**Rattus norvegicus General transcription factor IIIC subunit 4 (Gtf3c4)**

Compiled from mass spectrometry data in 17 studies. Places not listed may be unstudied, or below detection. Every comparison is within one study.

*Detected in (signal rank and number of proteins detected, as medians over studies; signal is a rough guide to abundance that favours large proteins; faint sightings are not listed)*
- oligodendrocyte precursor cells: #1000 of 3400 (1 study)
- left ventricle: #1500 of 5400 (1 study)
- right ventricle: #1600 of 5300 (1 study)
- heart primordium: #1900 of 7200 (1 study)
- left atrium: #1800 of 5600 (1 study)
- right atrium: #1900 of 5700 (1 study)
- INS-1E cells: #2100 of 6300 (2 studies, 1600 to 2600)
- INS-1 cells: #2000 of 4600 (1 study)
- cortical neurons: #2000 of 4700 (1 study)
- primitive heart tube: #2600 of 7100 (1 study)
- kidney tubules: #2500 of 5900 (1 study)
- RCS cells: #1900 of 3400 (1 study)
- submandibular gland: #2800 of 4700 (1 study)
- neurointermediate lobe of pituitary: #3700 of 7400 (2 studies, 3400 to 4000)
- glomerulus: #3600 of 6200 (1 study)
- cultured neuronal cells: #4300 of 6300 (1 study)
- hippocampus: #5600 of 8500 (2 studies, 5400 to 5700)

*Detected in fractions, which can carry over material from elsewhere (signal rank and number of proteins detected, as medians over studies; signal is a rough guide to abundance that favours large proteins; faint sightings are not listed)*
- INS-1E cells, nucleus: #1400 of 9300 (1 study)
- INS-1E cells, membranes: #1900 of 9300 (1 study)

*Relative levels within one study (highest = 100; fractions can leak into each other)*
- fractions of INS-1E cells: nucleus 100, membranes 48, whole 32, cytoplasm 20

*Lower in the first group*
- rat INS-1E insulinoma cells; thapsigargin 200 nM (24 h) vs untreated: 1.3-fold (n=2)

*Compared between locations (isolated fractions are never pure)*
- Rattus norvegicus INS-1E cells; cytoplasm vs total lysate: 2.1-fold lower (n=3)
- Rattus norvegicus INS-1E cells; nucleus vs total lysate: 2.8-fold higher (n=3)
- Rattus norvegicus; tubules vs glomeruli, after ex vivo perifusion: 2.5-fold higher (n=3)

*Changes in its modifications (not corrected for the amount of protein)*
- S607 phosphorylation (D3ZD80): rat cardiac cells in an in vitro model of myocardial hypertrophy and fibrosis; myocardial hypertrophy and fibrosis model vs control: 2-fold lower (n=3)